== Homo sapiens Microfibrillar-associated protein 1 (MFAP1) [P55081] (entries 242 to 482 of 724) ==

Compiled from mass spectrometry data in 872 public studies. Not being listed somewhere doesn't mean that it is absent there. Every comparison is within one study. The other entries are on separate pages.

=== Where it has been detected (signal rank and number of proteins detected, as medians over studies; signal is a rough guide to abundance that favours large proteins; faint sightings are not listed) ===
RPMI-8226 cells; #2400 of 6200 (2 studies, 1800 to 3100)
BT40 cells; #2100 of 4600 (1 study)
Huh7 xenograft tumor (Homo sapiens with Mus musculus); #2000 of 4400 (1 study)
NT2-D1 cells; #2100 of 4800 (1 study)
OVCAR-8 cells; #2500 of 6300 (2 studies, 2300 to 2600)
lymphoma cell lines; #3000 of 9100 (1 study)
iPSC-derived myoblasts; #2300 of 5700 (1 study)
lung; #2900 of 8800 (3 studies, 2900 to 3600)
pancreatic neuroendocrine neoplasm; #2600 of 7000 (1 study)
SW48 cells; #1800 of 3400 (1 study)
breast cell lines; #1500 of 2300 (1 study)
prostate; #2100 of 4700 (2 studies, 1500 to 2800)
SK-N-SH cells (Homo sapiens with Japanese encephalitis virus); #1800 of 3200 (1 study)
MCF7 and T47D cells; #2700 of 7400 (1 study)
ECRF24 cells; #1800 of 3300 (1 study)
A-498 cells; #2300 of 5300 (2 studies, 2200 to 2300)
WPMY-1 cells; #1700 of 3100 (1 study)
LS1034 cells; #2800 of 7900 (1 study)
memory T cells; #2300 of 5500 (1 study)
VCaP cells; #2500 of 6300 (2 studies, 1900 to 3100)
Calu-3 cells (Homo sapiens with Severe acute respiratory syndrome coronavirus 2); #2700 of 7400 (3 studies, 2000 to 3400)
C1R cells; #1500 of 2200 (1 study)
peripheral blood mononuclear cells; #2500 of 6100 (4 studies, 2000 to 3000)
GP2d cells; #2500 of 6200 (1 study)
MCF10A cells; #2700 of 7300 (4 studies, 1700 to 3900)
giant cell tumor of bone cells; #2700 of 7000 (1 study)
regulatory T cells; #1800 of 3100 (1 study)
Mono-Mac-6 cells; #2500 of 6000 (1 study)
T cells; #2000 of 4000 (5 studies, 1700 to 3100)
enteroids; #2600 of 6300 (1 study)
astrocytes; #2400 of 5600 (1 study)
renal proximal tubular epithelial cells (Homo sapiens with BK polyomavirus); #2800 of 7500 (1 study)
cardiac organoids; #2600 of 6600 (1 study)
MDA-MB-231 cells; #2400 of 5700 (22 studies, middle half 1900 to 3000)
RS4;11 cells; #2500 of 5800 (1 study)
A1847 cells; #2200 of 4400 (1 study)
SD-1 cells; #2500 of 5700 (1 study)
A431/CCKBR cells; #1900 of 3500 (1 study)
SW480 and SW620 cells; #2000 of 3700 (1 study)
aortic smooth muscle cells; #2400 of 5300 (1 study)
Ewing sarcoma xenograft tumors (Homo sapiens with Mus musculus); #2400 of 5600 (1 study)
HFFF-TERT fibroblasts (Homo sapiens with human cytomegalovirus); #2500 of 5800 (1 study)
SK-MEL-28 cells; #2700 of 7000 (2 studies, 2100 to 3300)
EA.hy926 cells; #2900 of 7900 (2 studies, 2700 to 3100)
HUVEC-CS cells; #2500 of 5900 (1 study)
OMM2.5 cells; #1900 of 3400 (1 study)
DLD-1 cells; #2000 of 3800 (9 studies, middle half 1800 to 2300)
ovarian clear cell carcinoma cells; #2600 of 6100 (1 study)
renal proximal tubular epithelial cells; #2900 of 7500 (1 study)
Ramos cells; #2400 of 5500 (4 studies, 2100 to 3000)
MOLM-13 cells; #2900 of 7600 (2 studies, 2300 to 3400)
LS180 cells; #3400 of 11000 (1 study)
DKFZ-BT40 cells; #2500 of 5600 (1 study)
LN-229 cells; #1800 of 2900 (1 study)
urothelial cells (Homo sapiens with BK polyomavirus); #2900 of 7500 (1 study)
HT-1080 cells; #2400 of 5000 (5 studies, 1700 to 3100)
H441 cells; #2900 of 7600 (3 studies, 630 to 3000)
U-87 MG cells; #3000 of 7900 (2 studies, 2400 to 3600)
PANC-1 cells; #2800 of 7200 (4 studies, 1700 to 3400)
BT-474 cells; #2600 of 6100 (3 studies, 1300 to 3400)
U2OS cells; #2400 of 5200 (16 studies, middle half 2000 to 2900)
tumor pericytes; #2500 of 5600 (1 study)
QBI-293 cells; #2800 of 7000 (1 study)
urothelial cells; #2900 of 7500 (1 study)
Caki-1 cells; #2000 of 3400 (1 study)
dermal microvascular endothelial cells; #2800 of 6700 (2 studies, 2500 to 3000)
HT-29 cells; #2900 of 7500 (5 studies, 1700 to 4200)
PC-3 cells; #2900 of 7500 (5 studies, 2300 to 3800)
OCI cells; #1800 of 2900 (1 study)
fibroblasts; #2900 of 7000 (4 studies, 2800 to 3000)
conventional CD4+ T cells; #1900 of 3000 (1 study)
MM.1S cells; #2600 of 5600 (8 studies, middle half 2200 to 2800)
iPSC-derived midbrain progenitor cells; #2800 of 6700 (1 study)
HPAF-II cells; #2400 of 4900 (1 study)
cortical organoids; #2400 of 4900 (3 studies, 1300 to 3100)
hepatic stellate cells; #2700 of 6400 (1 study)
HPNE cells; #2400 of 4900 (1 study)
ML-2 cells; #2600 of 5800 (1 study)
HL-60 cells; #2600 of 5700 (3 studies, 720 to 3200)
CD3+ T cells; #1900 of 3100 (1 study)
brain organoids (Homo sapiens with Oropouche virus); #2500 of 5200 (1 study)
diffuse intrinsic pontine glioma cells; #1800 of 2600 (1 study)
A549 cells; #2900 of 7100 (20 studies, middle half 2600 to 3500)
trophoblast stem cells; #2500 of 5200 (2 studies)
activated CD4+ T cells; #2000 of 3400 (1 study)
CD8+ T cells; #1800 of 2800 (2 studies, 1700 to 1900)
retinal pigment epithelium; #2900 of 7100 (1 study)
pheochromocytoma cells; #2100 of 3600 (1 study)
PNT1A cells; #2500 of 5300 (1 study)
exocrine pancreas; #2900 of 6700 (1 study)
Caco-2 cells; #2500 of 5200 (3 studies, 1700 to 3300)
fibroblasts (Homo sapiens with Murine respirovirus); #3000 of 7300 (1 study)
OCI-Ly1 cells; #3100 of 7900 (1 study)
KBM-7 cells; #3000 of 7500 (1 study)
colorectal adenoma; #2500 of 5200 (2 studies, 1500 to 3600)
MelJuSo cells; #2500 of 5000 (2 studies, 2300 to 2700)
patient-derived tumoroids; #2900 of 6600 (1 study)
PeTa cells; #2100 of 3700 (1 study)
foreskin fibroblasts; #3000 of 7200 (1 study)
neural stem cells; #3200 of 8400 (2 studies, 3000 to 3400)
SiHa cells (Homo sapiens with Human papillomavirus type 16); #2200 of 3900 (1 study)
mammary epithelial and breast cancer cell lines; #2300 of 4300 (1 study)
Hep3B2.1-7 cells; #2900 of 6600 (1 study)
luminal progenitor cells; #2700 of 5800 (1 study)
lung adenocarcinoma cells; #3000 of 7100 (2 studies, 1100 to 4900)
SW1463 cells; #3300 of 8600 (1 study)
Caki-2 cells; #2000 of 3300 (1 study)
iPSC-derived cardiac cells; #3000 of 6800 (1 study)
SNU-387 cells; #2800 of 6300 (2 studies, 2700 to 3000)
143B cells; #2400 of 4500 (1 study)
Capan-2 cells; #2500 of 4900 (1 study)
induced regulatory T cells; #2100 of 3500 (1 study)
UM-UC-3 cells; #2600 of 5200 (1 study)
H1792 cells; #1900 of 2900 (1 study)
cultured adipocytes; #2800 of 6000 (1 study)
pleura; #2700 of 5500 (1 study)
kidney tubular epithelial cells; #3500 of 9200 (1 study)
DKFZ-BT66 cells; #2700 of 5700 (1 study)
skin; #2600 of 5200 (3 studies, 2200 to 3400)
frontal lobe; #2000 of 3000 (1 study)
Patu-T cells; #1900 of 2800 (1 study)
TT cells; #3300 of 8100 (1 study)
brainstem organoids; #2000 of 3000 (1 study)
iPSC-derived cardiomyocyte differentiation culture; #2400 of 4400 (1 study)
Purkinje cells; #2100 of 3400 (1 study)
GAMG cells; #3100 of 7000 (2 studies, 2700 to 3400)
A549-ACE2 cells; #2800 of 5700 (3 studies, 2000 to 3000)
HUVEC; #3400 of 8500 (3 studies, 2700 to 3600)
SeAx cells; #2200 of 3500 (1 study)
lentoid bodies; #3400 of 8700 (1 study)
T2 cells; #2500 of 4700 (1 study)
podocytes; #2000 of 2900 (1 study)
Kasumi-1 cells; #2500 of 4500 (3 studies, 2100 to 2600)
ARPE-19 cells; #3400 of 8300 (1 study)
HGEK-16 gingival keratinocytes (Homo sapiens with Aggregatibacter actinomycetemcomitans); #2100 of 3300 (1 study)
intermediate monocytes; #2400 of 4100 (1 study)
U251 cells; #2800 of 5400 (3 studies, 2000 to 3100)
451Lu cells; #2400 of 4000 (1 study)
SCC13 cells; #2500 of 4400 (1 study)
WaGa cells (Homo sapiens with Merkel cell polyomavirus); #2400 of 4200 (1 study)
THP-1 cells (Homo sapiens with Semliki Forest virus); #2600 of 4900 (1 study)
colorectal cancer organoids; #3000 of 6300 (2 studies, 2600 to 3300)
NCI-H2030 cells; #3000 of 6200 (1 study)
AC16 cells; #3000 of 6500 (2 studies, 2700 to 3400)
iPS cells; #3200 of 7100 (2 studies, 3000 to 3400)
RPTEC/TERT1 cells; #2400 of 4000 (1 study)
HSMM-C3 cells; #2400 of 4100 (1 study)
HGEK-16 gingival keratinocytes (Homo sapiens with Aggregatibacter aphrophilus with Aggregatibacter actinomycetemcomitans); #2200 of 3300 (1 study)
ACHN cells; #2200 of 3400 (1 study)
A375R cells; #2900 of 5600 (1 study)
NCI-H1650 cells; #2200 of 3300 (1 study)
aortic endothelial cells; #3500 of 8600 (1 study)
HPAC cells; #3000 of 6100 (1 study)
ChiPS4 cells; #2400 of 3900 (1 study)
bronchial epithelial cells (Homo sapiens with Severe acute respiratory syndrome coronavirus 2); #2800 of 5400 (1 study)
HGEK-16 gingival keratinocytes (Homo sapiens with Aggregatibacter aphrophilus); #2200 of 3300 (1 study)
HGEK-16 gingival keratinocytes; #2200 of 3100 (1 study)
THP-1 macrophages; #2900 of 5500 (5 studies, 1600 to 3300)
SNU-423 cells; #3200 of 6600 (1 study)
A549-ACE2 cells (Homo sapiens with Severe acute respiratory syndrome coronavirus 2); #2900 of 5700 (3 studies, 1900 to 2900)
dermal lymphatic endothelial cells; #2600 of 4600 (1 study)
tonsil; #2700 of 5000 (1 study)
induced neurons; #3400 of 7600 (3 studies, 1000 to 3700)
Mast97 cells; #3600 of 8700 (1 study)
coronary artery endothelial cells; #2700 of 4800 (2 studies, 2300 to 3100)
chronic lymphocytic leukemia cells; #2500 of 4000 (2 studies, 2300 to 2600)
H1299 cells; #3400 of 7500 (2 studies, 2900 to 3900)
tumor; #3100 of 6200 (1 study)
bone marrow mesenchymal stem cells; #3300 of 7100 (1 study)
pancreatic islets; #2700 of 4700 (3 studies, 2200 to 3000)
MKL-1 cells (Homo sapiens with Merkel cell polyomavirus); #2500 of 3900 (1 study)
A549-ACE2 cells (Homo sapiens with Severe acute respiratory syndrome-related coronavirus); #3000 of 5700 (1 study)
monocyte-derived mature dendritic cells; #2500 of 3800 (1 study)
endothelial colony forming cells; #3600 of 8300 (1 study)
brain endothelial cells; #3700 of 8500 (1 study)
K029A cells; #3200 of 6600 (1 study)
osteoblasts; #3400 of 7100 (1 study)
C3A cells; #2300 of 3400 (1 study)
adrenal gland; #3300 of 6900 (2 studies, 2800 to 3900)
bronchial epithelial cells; #3000 of 5500 (1 study)
NCI-H1568 cells; #3400 of 7200 (1 study)
A549 cells (Homo sapiens with Simian adenovirus Y25 with Severe acute respiratory syndrome coronavirus 2); #3200 of 6400 (1 study)
SK-HEP-1 cells; #2400 of 3600 (1 study)
kidney endothelial cells; #3700 of 8500 (1 study)
brain microvascular endothelial cells; #2800 of 4900 (5 studies, 2200 to 3200)
transplanted colon organoids; #2800 of 4700 (1 study)
colon; #2700 of 4400 (3 studies, 2000 to 2900)
BJ-5ta cells; #3200 of 6400 (1 study)
cancer cell lines; #3400 of 6900 (2 studies, 2200 to 4600)
mature monocyte-derived dendritic cells; #2500 of 3800 (1 study)
monocyte-derived macrophages; #3100 of 5700 (4 studies, 370 to 3500)
KCNR cells; #3800 of 8700 (1 study)
kidney tubules; #2900 of 5000 (1 study)
LM2 cells; #3500 of 7400 (1 study)
MAST109 cells; #3800 of 8700 (1 study)
hepatocytes; #2900 of 5100 (3 studies, 2500 to 3000)
N/TERT keratinocytes; #2800 of 4700 (1 study)
NB1 cells; #3800 of 8300 (2 studies, 3700 to 3800)
Burkitt lymphoma tumor; #2900 of 4900 (1 study)
patient-derived glioblastoma cells; #2600 of 4100 (1 study)
breast; #3400 of 6600 (2 studies, 1700 to 5000)
bronchial epithelial cells (Homo sapiens with Severe acute respiratory syndrome-related coronavirus); #3100 of 5400 (1 study)
keratinocytes; #2700 of 4200 (3 studies, 2300 to 3400)
COR-L24 cells; #3800 of 8500 (1 study)
blastocyst; #3200 of 5800 (1 study)
glioblastoma cells; #3400 of 6800 (4 studies, 2400 to 5000)
iPSC-derived astrocytes; #3400 of 6800 (4 studies, 2200 to 3900)
HFFF2 cells (Homo sapiens with Human betaherpesvirus 5); #3400 of 6800 (1 study)
endothelial cells; #2700 of 4300 (1 study)
mature monocyte-derived dendritic cells (Homo sapiens with human herpesvirus 2); #2600 of 3800 (1 study)
pancreatic tumor; #3800 of 8200 (2 studies, 2800 to 4800)
microglia; #3600 of 7200 (1 study)
monocyte-derived mature dendritic cells (Homo sapiens with Human alphaherpesvirus 2); #2600 of 3900 (1 study)
melanoma; #3300 of 6100 (2 studies, 2500 to 4100)
jejunal enterocytes; #3300 of 6200 (1 study)
A549 cells (Homo sapiens with Severe acute respiratory syndrome coronavirus 2); #2800 of 4500 (3 studies, 760 to 3000)
nasal epithelium ALI culture; #2800 of 4300 (1 study)
metastatic pancreatic ductal adenocarcinoma tumor; #3500 of 7000 (1 study)
SW1990 cells; #3500 of 7000 (1 study)
colorectal tumor; #4200 of 10000 (1 study)
iPSC-derived neurons; #3500 of 6800 (6 studies, 2000 to 4200)
articular chondrocytes; #3600 of 7200 (1 study)
HFFF2 cells; #3500 of 6700 (1 study)
CD4+ CAR-T cells; #3000 of 5100 (1 study)
lung endothelial cells; #3900 of 8500 (1 study)
liver spheroids; #3300 of 5900 (1 study)
RPE1 cells; #3100 of 5100 (2 studies, 2700 to 3500)
vertebra; #3300 of 5700 (1 study)
iPSC-derived microglia; #3600 of 6700 (2 studies, 3000 to 4200)
nasal epithelium ALI culture (Homo sapiens with Severe acute respiratory syndrome coronavirus 2); #2900 of 4300 (1 study)
SaOS-2 cells; #3200 of 5400 (2 studies, 1800 to 4600)
LNCaP cells; #3500 of 6400 (4 studies, 1100 to 4400)
liver endothelial cells; #4100 of 8400 (1 study)
cervical squamous cell carcinoma cells; #3500 of 6300 (1 study)
skin fibroblasts; #3100 of 4900 (4 studies, 1400 to 3900)
head and neck squamous cell carcinoma tumor; #4300 of 9200 (1 study)
cardiac endothelial cells; #4100 of 8400 (1 study)
ovarian carcinoma; #3000 of 4400 (1 study)
T24 cells; #3400 of 5700 (3 studies, 1600 to 3900)
dermal fibroblasts; #3500 of 5900 (5 studies, 2500 to 4900)
liver; #3800 of 7000 (3 studies, 3200 to 4200)